## TCAP (Telethonin) in Sus scrofa

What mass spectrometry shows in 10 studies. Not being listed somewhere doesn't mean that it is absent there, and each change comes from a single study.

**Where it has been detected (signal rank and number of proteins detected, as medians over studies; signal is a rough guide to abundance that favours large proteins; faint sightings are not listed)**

longissimus dorsi muscle	rank 240 of 5100 (1 study)
skeletal muscle	rank 200 of 1900 (2 studies, 190 to 200)
heart	rank 250 of 2400 (1 study)
skeletal muscle	rank 200 of 780 (1 study)
heart left ventricle	rank 400 of 2400 (2 studies, 380 to 410)
fermented sausage (Sus scrofa with Lactococcus lactis)	rank 930 of 1900 (1 study)
right atrium	rank 1700 of 5200 (1 study)
left atrium	rank 2000 of 5200 (1 study)
right ventricle	rank 2000 of 5000 (1 study)
left ventricle	rank 2000 of 5000 (1 study)

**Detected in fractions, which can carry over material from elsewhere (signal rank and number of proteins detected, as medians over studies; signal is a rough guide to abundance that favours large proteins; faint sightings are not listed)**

meat exudate, peptides below 10 kDa	rank 29 of 99 (1 study)

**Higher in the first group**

6 months vs 0 months old, large-body Lijiang pigs [longissimus dorsi muscle of large-body Lijiang pigs]: 2-fold (n=3)
storage at 10 C for 72 hours vs fresh [exudate from pork longissimus lumborum muscle, peptides below 10 kDa]: 2.8-fold (n=3)

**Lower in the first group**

abdominal sepsis with early APRV vs sham laparotomy [blood plasma of female Yorkshire pigs depleted of abundant proteins, 36 h into the experiment]: 3-fold (n=4)
storage at -2 C for 25 days vs fresh [exudate from pork longissimus lumborum muscle, peptides below 10 kDa]: 13-fold (n=3)
storage at 4 C for 15 days vs fresh [exudate from pork longissimus lumborum muscle, peptides below 10 kDa]: 10-fold (n=3)
Duchenne muscular dystrophy model (DMD exon 52 deletion) vs wild type [skeletal muscle (tibialis cranialis) of 3.5-month-old pigs]: 1.6-fold (n=3)